## Sus scrofa ORMDL3 ORM1-like protein [A0A286ZIU3]

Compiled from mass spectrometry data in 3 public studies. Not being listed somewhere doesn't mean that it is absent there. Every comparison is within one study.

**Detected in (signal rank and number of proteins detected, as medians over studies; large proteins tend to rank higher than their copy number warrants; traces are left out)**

- stomach fundus — no. 710 of 2400 (1 study)
- duodenum — no. 1100 of 3500 (1 study)
- breast — no. 1300 of 2200 (1 study)
- pancreas — no. 3600 of 6900 (1 study)